## Protein content of postmortem human melanoma metastases [1-205 of 7384]

Metastatic melanoma deposits were collected at autopsy from patients who died before immune checkpoint therapies became available. Frozen tissue sections were lysed in urea, digested with Lys-C and trypsin, and measured by data-independent acquisition mass spectrometry. Postmortem tissue can differ from surgical material because of the interval between death and sampling.

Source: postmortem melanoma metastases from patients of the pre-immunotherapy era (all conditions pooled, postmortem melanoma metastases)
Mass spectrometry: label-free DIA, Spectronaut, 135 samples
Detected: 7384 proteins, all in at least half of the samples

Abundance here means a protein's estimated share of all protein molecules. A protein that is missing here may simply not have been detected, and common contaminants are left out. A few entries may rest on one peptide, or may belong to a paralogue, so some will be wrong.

1. HBB | 33000 ppm
2. HBA1 | 24000 ppm
3. ALB | 19000 ppm
4. HBD | 18000 ppm
5. ACTG1 | 13000 ppm
6. H2BC12 | 10000 ppm
7. H2AC20/H2AC18 | 9300 ppm
8. H3C1 | 8400 ppm
9. VIM | 7500 ppm
10. EEF1A1 | 7500 ppm
11. H4C1 | 7400 ppm
12. GAPDH | 6800 ppm
13. TUBA1A | 5300 ppm
14. Immunoglobulin gamma-1 heavy chain (P0DOX5) | 5100 ppm
15. SERPINA1 | 5000 ppm
16. ACTBL2 | 4800 ppm
17. PPIA | 4100 ppm
18. Immunoglobulin kappa light chain (P0DOX7) | 4100 ppm
19. S100A6 | 4100 ppm
20. LGALS1 | 3800 ppm
21. HSP90AB1 | 3700 ppm
22. LMNA | 3700 ppm
23. H1-4 | 3500 ppm
24. S100A11 | 3200 ppm
25. POTEE | 3100 ppm
26. ALDOA | 3000 ppm
27. YWHAB | 2900 ppm
28. PFN1 | 2700 ppm
29. TUBB4B | 2700 ppm
30. HSPE1 | 2700 ppm
31. YWHAZ | 2600 ppm
32. TXN | 2500 ppm
33. HSPB1 | 2400 ppm
34. MYL6 | 2400 ppm
35. GSN | 2400 ppm
36. ENO1 | 2300 ppm
37. PGK1 | 2300 ppm
38. FGB | 2300 ppm
39. ANXA2 | 2300 ppm
40. DPYSL5 | 2300 ppm, seen in 116 of 135
41. NPM1 | 2200 ppm
42. H1-5 | 2200 ppm
43. FGG | 2100 ppm
44. LDHA | 2100 ppm
45. ANXA5 | 2100 ppm
46. DEFA3 | 2100 ppm
47. COL1A2 | 2100 ppm
48. CALM1/CALM2/CALM3 | 2000 ppm
49. PRDX6 | 1900 ppm
50. PDIA3 | 1900 ppm
51. TAF1 | 1900 ppm, seen in 112 of 135
52. MDH2 | 1900 ppm
53. IGLC2 | 1900 ppm, seen in 130 of 135
54. PKM | 1900 ppm
55. PRDX1 | 1800 ppm
56. HSP90B1 | 1800 ppm
57. HSPD1 | 1800 ppm
58. PRDX2 | 1800 ppm
59. HSPA8 | 1800 ppm
60. KIF3B | 1800 ppm, seen in 132 of 135
61. ATP5F1B | 1800 ppm
62. SLC25A5 | 1800 ppm
63. CALR | 1700 ppm
64. TRAPPC9 | 1700 ppm
65. HNRNPA2B1 | 1600 ppm
66. Immunoglobulin lambda-1 light chain (P0DOX8) | 1600 ppm
67. TUBB | 1600 ppm
68. CFL1 | 1600 ppm
69. EEF2 | 1600 ppm
70. IGHG2 | 1600 ppm
71. POTEF | 1500 ppm
72. HP | 1500 ppm
73. HSPA5 | 1500 ppm
74. YWHAG | 1400 ppm
75. Immunoglobulin alpha-2 heavy chain (P0DOX2) | 1400 ppm
76. TPM4 | 1400 ppm
77. P4HB | 1400 ppm
78. ORM1 | 1400 ppm
79. LDHB | 1400 ppm
80. TPI1 | 1400 ppm
81. H1-0 | 1400 ppm
82. TRIM4 | 1300 ppm
83. RPSA | 1300 ppm
84. RAN | 1300 ppm
85. PEBP1 | 1300 ppm
86. KIF7 | 1300 ppm, seen in 132 of 135
87. MT1G | 1300 ppm
88. FGA | 1300 ppm
89. TF | 1200 ppm
90. COL6A2 | 1200 ppm
91. MSN | 1200 ppm
92. YWHAE | 1200 ppm
93. NCL | 1200 ppm
94. IGHA1 | 1200 ppm
95. ABCB6 | 1200 ppm
96. CA1 | 1200 ppm
97. DES | 1100 ppm, seen in 134 of 135
98. MDH1 | 1100 ppm
99. ATP5F1A | 1100 ppm
100. VDAC1 | 1100 ppm
101. PARK7 | 1100 ppm
102. COL6A3 | 1000 ppm
103. EIF5A | 1000 ppm
104. SERPINA3 | 1000 ppm
105. COL6A1 | 1000 ppm
106. RPLP2 | 1000 ppm
107. ACTN1 | 1000 ppm
108. CHFR | 1000 ppm, seen in 132 of 135
109. FLNA | 1000 ppm
110. EHBP1L1 | 990 ppm
111. HSP90AA1 | 990 ppm
112. S100B | 990 ppm
113. CTSB | 990 ppm
114. METAP2 | 980 ppm
115. HNRNPA1 | 980 ppm
116. GPNMB | 970 ppm
117. SOD1 | 970 ppm
118. IQCE | 950 ppm
119. LRP2 | 940 ppm
120. TPM3 | 940 ppm
121. PDIA4 | 940 ppm
122. MIF | 930 ppm
123. EEF1D | 930 ppm
124. RDX | 920 ppm
125. FN1 | 910 ppm
126. SERPINH1 | 910 ppm
127. GBA3 | 910 ppm, seen in 129 of 135
128. HNRNPU | 900 ppm
129. USP36 | 890 ppm, seen in 117 of 135
130. PCBP1 | 890 ppm
131. IGFN1 | 890 ppm, seen in 120 of 135
132. CTSD | 890 ppm
133. PRDX3 | 880 ppm
134. RPL22 | 870 ppm
135. GSTP1 | 870 ppm
136. COL1A1 | 870 ppm
137. MYL12B | 870 ppm
138. ACTN4 | 860 ppm
139. ANXA1 | 860 ppm
140. NME2 | 850 ppm
141. FSCN1 | 840 ppm
142. MYH10 | 840 ppm
143. CANX | 840 ppm
144. TUBB3 | 840 ppm
145. RPL7 | 830 ppm
146. HSPA9 | 830 ppm
147. HNRNPD | 830 ppm
148. RACK1 | 830 ppm
149. CALU | 820 ppm
150. RPS27A | 820 ppm
151. RPS12 | 820 ppm
152. SLC10A3 | 810 ppm
153. GPI | 810 ppm
154. TLR2 | 810 ppm
155. HPX | 810 ppm
156. CYCS | 800 ppm
157. CLIC1 | 800 ppm
158. RPS18 | 800 ppm
159. TNFAIP8L3 | 790 ppm, seen in 123 of 135
160. RPS15A | 790 ppm
161. SRSF2 | 790 ppm
162. PTGES3 | 790 ppm
163. RPLP0 | 780 ppm
164. HNRNPK | 770 ppm
165. HNRNPH1 | 770 ppm
166. RPL23A | 770 ppm
167. PDIA6 | 770 ppm
168. H2BC26 | 770 ppm
169. ARHGEF11 | 760 ppm, seen in 133 of 135
170. RPS2 | 760 ppm
171. RPS14 | 760 ppm
172. GNB2 | 760 ppm
173. RPL5 | 760 ppm
174. DLX6 | 760 ppm, seen in 104 of 135
175. TALDO1 | 760 ppm
176. MYH9 | 750 ppm
177. RPS9 | 740 ppm
178. GANAB | 740 ppm
179. SUMO2 | 740 ppm
180. RPL14 | 740 ppm
181. HSPA1A/HSPA1B | 730 ppm
182. CAP1 | 730 ppm
183. EFTUD2 | 730 ppm
184. GSTO1 | 730 ppm
185. POTEJ | 730 ppm
186. RPS16 | 720 ppm
187. ENO3 | 720 ppm
188. SRSF3 | 720 ppm
189. COL3A1 | 710 ppm
190. APOD | 700 ppm
191. RPL8 | 700 ppm
192. TKT | 700 ppm
193. RPS4X | 700 ppm
194. MAN2C1 | 690 ppm
195. TXNDC5 | 690 ppm
196. ARL8A | 690 ppm
197. RPS25 | 690 ppm
198. WDR1 | 690 ppm
199. HNRNPL | 680 ppm
200. ADSS2 | 680 ppm
201. SMOC1 | 670 ppm, seen in 102 of 135
202. OBSL1 | 670 ppm, seen in 132 of 135
203. CAV1 | 670 ppm
204. BANF1 | 660 ppm
205. RPS6 | 660 ppm

Blood and plasma proteins rank high, including hemoglobin chains, albumin, fibrinogen, alpha-1-antitrypsin and immunoglobulins, which shows that these metastases carried substantial blood. Beyond that, the top of the list is a typical cellular core of histones, cytoskeletal actin, tubulin and vimentin, glycolytic enzymes such as GAPDH, enolase and aldolase A, and chaperones. Several actin family members share most of their peptides, so the assignment to individual paralogues such as beta-actin-like protein 2 or POTEE is uncertain.